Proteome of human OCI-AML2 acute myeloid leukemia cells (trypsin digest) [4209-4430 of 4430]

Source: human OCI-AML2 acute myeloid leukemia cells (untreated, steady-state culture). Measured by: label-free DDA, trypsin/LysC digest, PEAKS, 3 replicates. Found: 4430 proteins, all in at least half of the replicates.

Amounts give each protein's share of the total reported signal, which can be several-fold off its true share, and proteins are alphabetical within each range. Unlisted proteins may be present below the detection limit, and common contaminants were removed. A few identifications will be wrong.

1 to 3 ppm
- ABI2 – Abl interactor 2
- ACSS2 – Acetyl-coenzyme A synthetase, cytoplasmic
- ACTR3B – Actin-related protein 3B
- ACTR6 – Actin-related protein 6
- ADARB1 – Double-stranded RNA-specific editase 1
- ADCY3 – Adenylate cyclase type 3
- ADGRE2 – Adhesion G protein-coupled receptor E2
- AEBP2 – Zinc finger protein AEBP2
- AGO1 – Protein argonaute-1
- AGPAT1 – 1-acyl-sn-glycerol-3-phosphate acyltransferase alpha
- ALKBH3 – Alpha-ketoglutarate-dependent dioxygenase alkB homolog 3
- ANKRD52 – Serine/threonine-protein phosphatase 6 regulatory ankyrin repeat subunit C
- AP5B1 – AP-5 complex subunit beta-1
- ARHGEF11 – Rho guanine nucleotide exchange factor 11
- ARL14EP – ARL14 effector protein
- ATG4B – Cysteine protease ATG4B
- ATP11A – Phospholipid-transporting ATPase IH
- ATP8A1 – Phospholipid-transporting ATPase IA
- ATP8B4 – Probable phospholipid-transporting ATPase IM
- B3GNT2 – N-acetyllactosaminide beta-1,3-N-acetylglucosaminyltransferase 2
- BACH1 – Transcription regulator protein BACH1
- BAK1 – Bcl-2 homologous antagonist/killer
- BLOC1S6 – Biogenesis of lysosome-related organelles complex 1 subunit 6
- BUB1 – Mitotic checkpoint serine/threonine-protein kinase BUB1
- C9orf40 – Uncharacterized protein C9orf40
- C9orf85 – Uncharacterized protein C9orf85
- CASP2 – Caspase-2
- CASP7 – Caspase-7
- CCDC51 – Mitochondrial potassium channel
- CCDC88C – Protein Daple
- CCDC97 – Coiled-coil domain-containing protein 97
- CD109 – CD109 antigen
- CD276 – CD276 antigen
- CD4 – T-cell surface glycoprotein CD4
- CD46 – Membrane cofactor protein
- CD99L2 – CD99 antigen-like protein 2
- CDKN2AIPNL – CDKN2AIP N-terminal-like protein
- CDS2 – Phosphatidate cytidylyltransferase 2
- CEP128 – Centrosomal protein of 128 kDa
- CEP135 – Centrosomal protein of 135 kDa
- CEP85 – Centrosomal protein of 85 kDa
- CHPF2 – Chondroitin sulfate glucuronyltransferase
- CLPTM1 – Putative lipid scramblase CLPTM1
- DAG1 – Dystroglycan 1
- DGAT1 – Diacylglycerol O-acyltransferase 1
- DNAJC14 – DnaJ homolog subfamily C member 14
- DSN1 – Kinetochore-associated protein DSN1 homolog
- DUSP11 – RNA/RNP complex-1-interacting phosphatase
- DYM – Dymeclin
- EDEM2 – ER degradation-enhancing alpha-mannosidase-like protein 2
- EIF2AK4 – eIF-2-alpha kinase GCN2
- EIF2D – Eukaryotic translation initiation factor 2D
- ELMOD2 – ELMO domain-containing protein 2
- EPC1 – Enhancer of polycomb homolog 1
- EPG5 – Ectopic P granules protein 5 homolog
- ERCC6 – DNA excision repair protein ERCC-6
- EXT2 – Exostosin-2
- FAM120B – Constitutive coactivator of peroxisome proliferator-activated receptor gamma
- FANCD2 – Fanconi anemia group D2 protein
- FBF1 – Fas-binding factor 1
- FBXO38 – F-box only protein 38
- FCHSD1 – F-BAR and double SH3 domains protein 1
- FKBP7 – Peptidyl-prolyl cis-trans isomerase FKBP7
- FLVCR1 – Choline/ethanolamine transporter FLVCR1
- FOXP4 – Forkhead box protein P4
- FRMD4A – FERM domain-containing protein 4A
- FUT4 – Alpha-(1,3)-fucosyltransferase 4
- FUT8 – Alpha-(1,6)-fucosyltransferase
- FYB1 – FYN-binding protein 1
- FZD7 – Frizzled-7
- GAMT – Guanidinoacetate N-methyltransferase
- GEN1 – Flap endonuclease GEN homolog 1
- GIPC1 – PDZ domain-containing protein GIPC1
- GNB1L – Guanine nucleotide-binding protein subunit beta-like protein 1
- GNPTG – N-acetylglucosamine-1-phosphotransferase subunit gamma
- GOLPH3L – Golgi phosphoprotein 3-like
- GPATCH1 – G patch domain-containing protein 1
- GPR108 – Protein GPR108
- HCFC2 – Host cell factor 2
- HERC4 – Probable E3 ubiquitin-protein ligase HERC4
- HIRIP3 – HIRA-interacting protein 3
- HLTF – Helicase-like transcription factor
- HPS5 – BLOC-2 complex member HPS5
- HSPA1L – Heat shock 70 kDa protein 1-like
- IFT122 – Intraflagellar transport protein 122 homolog
- IGF1R – Insulin-like growth factor 1 receptor
- INPP1 – Inositol polyphosphate 1-phosphatase
- JDP2 – Jun dimerization protein 2
- KNL1 – Outer kinetochore KNL1 complex subunit KNL1
- KSR1 – Kinase suppressor of Ras 1
- LCMT1 – Leucine carboxyl methyltransferase 1
- LIN9 – Protein lin-9 homolog
- LLGL1 – Lethal(2) giant larvae protein homolog 1
- LPGAT1 – Acyl-CoA:lysophosphatidylglycerol acyltransferase 1
- MAPK7 – Mitogen-activated protein kinase 7
- MCM10 – Protein MCM10 homolog
- MED22 – Mediator of RNA polymerase II transcription subunit 22
- MLYCD – Malonyl-CoA decarboxylase, mitochondrial
- MND1 – Meiotic nuclear division protein 1 homolog
- MON2 – Protein MON2 homolog
- MRPL22 – Large ribosomal subunit protein uL22m
- MRS2 – Magnesium transporter MRS2 homolog, mitochondrial
- MTFR2 – Mitochondrial fission regulator 2
- MTHFR – Methylenetetrahydrofolate reductase (NADPH)
- MTMR3 – Phosphatidylinositol-3,5-bisphosphate 3-phosphatase MTMR3
- MUS81 – Structure-specific endonuclease subunit MUS81
- MYBL2 – Myb-related protein B
- MYL6B – Myosin light chain 6B
- NAGK – N-acetyl-D-glucosamine kinase
- NBR1 – Next to BRCA1 gene 1 protein
- NCF1 – Neutrophil cytosol factor 1
- NCKAP5L – Nck-associated protein 5-like
- NEDD9 – Enhancer of filamentation 1
- NKIRAS2 – NF-kappa-B inhibitor-interacting Ras-like protein 2
- NKTR – NK-tumor recognition protein
- NOA1 – Nitric oxide-associated protein 1
- NOL9 – Polynucleotide 5'-hydroxyl-kinase NOL9
- NOPCHAP1 – NOP protein chaperone 1
- NSRP1 – Nuclear speckle splicing regulatory protein 1
- NT5C3A – Cytosolic 5'-nucleotidase 3A
- OBI1 – ORC ubiquitin ligase 1
- OBSCN – Obscurin
- ODF2 – Outer dense fiber protein 2
- PALD1 – Paladin
- PARVB – Beta-parvin
- PCLAF – PCNA-associated factor
- PHAF1 – Phagosome assembly factor 1
- PHYH – Phytanoyl-CoA dioxygenase, peroxisomal
- PIK3C2A – Phosphatidylinositol 4-phosphate 3-kinase C2 domain-containing subunit alpha
- PLD1 – Phospholipase D1
- PLEKHF2 – Pleckstrin homology domain-containing family F member 2
- PLEKHO2 – Pleckstrin homology domain-containing family O member 2
- PMS1 – PMS1 protein homolog 1
- PNPLA2 – Patatin-like phospholipase domain-containing protein 2
- POM121 – Nuclear envelope pore membrane protein POM 121
- PTGR1 – Prostaglandin reductase 1
- PWWP2A – PWWP domain-containing protein 2A
- PWWP3A – PWWP domain-containing DNA repair factor 3A
- RAB3D – Ras-related protein Rab-3D
- RAD17 – Cell cycle checkpoint protein RAD17
- RAPGEF2 – Rap guanine nucleotide exchange factor 2
- RAPGEF6 – Rap guanine nucleotide exchange factor 6
- RBFA – Putative ribosome-binding factor A, mitochondrial
- RBL2 – Retinoblastoma-like protein 2
- RBM23 – Probable RNA-binding protein 23
- REXO1 – RNA exonuclease 1 homolog
- RFTN1 – Raftlin
- RIN3 – Ras and Rab interactor 3
- RNPC3 – RNA-binding region-containing protein 3
- RP9 – Retinitis pigmentosa 9 protein
- RPAP2 – Putative RNA polymerase II subunit B1 CTD phosphatase RPAP2
- RPL26 – Large ribosomal subunit protein uL24
- RTN4IP1 – NAD(P)H oxidoreductase RTN4IP1, mitochondrial
- SF1 – Splicing factor 1
- SFMBT2 – Scm-like with four MBT domains protein 2
- SGF29 – SAGA-associated factor 29
- SHPRH – E3 ubiquitin-protein ligase SHPRH
- SKAP2 – Src kinase-associated phosphoprotein 2
- SLC2A13 – Proton myo-inositol cotransporter
- SLC30A9 – Proton-coupled zinc antiporter SLC30A9, mitochondrial
- SLC39A10 – Zinc transporter ZIP10
- SLC52A2 – Solute carrier family 52, riboflavin transporter, member 2
- SLC6A6 – Sodium- and chloride-dependent taurine transporter
- SLC9A6 – Sodium/hydrogen exchanger 6
- SMARCAL1 – SWI/SNF-related matrix-associated actin-dependent regulator of chromatin subfamily A-like protein 1
- SMTN – Smoothelin
- SNUPN – Snurportin-1
- SNX15 – Sorting nexin-15
- SPG7 – Mitochondrial inner membrane m-AAA protease component paraplegin
- SPTY2D1 – Protein SPT2 homolog
- STAT5A – Signal transducer and activator of transcription 5A
- STIM2 – Stromal interaction molecule 2
- STK11IP – Serine/threonine-protein kinase 11-interacting protein
- STRN4 – Striatin-4
- SUV39H1 – Histone-lysine N-methyltransferase SUV39H1
- TAF7 – Transcription initiation factor TFIID subunit 7
- TASOR2 – Protein TASOR 2
- TBC1D22A – TBC1 domain family member 22A
- TEFM – Transcription elongation factor, mitochondrial
- TGS1 – Trimethylguanosine synthase
- THNSL1 – Threonine synthase-like 1
- TIMM17A – Mitochondrial import inner membrane translocase subunit Tim17-A
- TJP2 – Tight junction protein 2
- TNFRSF10B – Tumor necrosis factor receptor superfamily member 10B
- TOP3B – DNA topoisomerase 3-beta-1
- TRABD – TraB domain-containing protein
- TSC22D2 – TSC22 domain family protein 2
- TSR2 – Pre-rRNA-processing protein TSR2 homolog
- TTF1 – Transcription termination factor 1
- TUBGCP5 – Gamma-tubulin complex component 5
- TWNK – Twinkle mtDNA helicase
- UBE4B – Ubiquitin conjugation factor E4 B
- UBXN6 – UBX domain-containing protein 6
- UCHL5 – Ubiquitin carboxyl-terminal hydrolase isozyme L5
- VCF1 – Protein VCF1
- VPS39 – Vam6/Vps39-like protein
- VPS51 – Vacuolar protein sorting-associated protein 51 homolog
- WDR24 – GATOR2 complex protein WDR24
- WDR37 – WD repeat-containing protein 37
- WDR41 – WD repeat-containing protein 41
- WRN – Bifunctional 3'-5' exonuclease/ATP-dependent helicase WRN
- XYLT1 – Xylosyltransferase 1
- YOD1 – Ubiquitin thioesterase OTU1
- ZBTB1 – Zinc finger and BTB domain-containing protein 1
- ZBTB11 – Zinc finger and BTB domain-containing protein 11
- ZNF143 – Zinc finger protein 143
- ZNF316 – Zinc finger protein 316
- ZNF639 – Zinc finger protein 639
- ZNF672 – Zinc finger protein 672

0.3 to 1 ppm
- ALG11 – GDP-Man:Man(3)GlcNAc(2)-PP-Dol alpha-1,2-mannosyltransferase
- ATP11C – Phospholipid-transporting ATPase IG
- DDX60 – Probable ATP-dependent RNA helicase DDX60
- DMXL2 – DmX-like protein 2
- FIZ1 – Flt3-interacting zinc finger protein 1
- GOLGA4 – Golgin subfamily A member 4
- JMJD7 – Bifunctional peptidase and (3S)-lysyl hydroxylase JMJD7
- KDM5A – Lysine-specific demethylase 5A
- MAN2C1 – Alpha-mannosidase 2C1
- MLX – Max-like protein X
- PIAS4 – E3 SUMO-protein ligase PIAS4
- PNPLA6 – Patatin-like phospholipase domain-containing protein 6
- SPTB – Spectrin beta chain, erythrocytic